# Programmed cell death 6 (PDCD6), Felis catus

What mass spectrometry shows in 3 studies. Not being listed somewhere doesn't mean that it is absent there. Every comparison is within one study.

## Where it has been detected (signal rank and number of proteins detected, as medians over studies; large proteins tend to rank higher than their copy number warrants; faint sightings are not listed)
* oocytes; no. 570 of 3200 (1 study)
* connective tissue; no. 460 of 1800 (1 study)
* blood serum; no. 860 of 1600 (1 study)